## Danio rerio Constitutive coactivator of PPAR-gamma-like protein 2 (fam120c) [E9QJ40]

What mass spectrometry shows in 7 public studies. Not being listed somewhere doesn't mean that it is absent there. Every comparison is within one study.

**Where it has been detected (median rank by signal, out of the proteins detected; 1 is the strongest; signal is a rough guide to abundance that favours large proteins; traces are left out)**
PAC2 cells — #700 of 6400 (1 study)
atrium — #850 of 5300 (1 study)
ventricle — #840 of 5000 (1 study)
liver — #1000 of 5200 (1 study)
larva — #2400 of 6000 (1 study)
eye — #1600 of 2700 (1 study)
larval trunk — #2700 of 5700 (1 study)
sperm — #3200 of 4700 (1 study)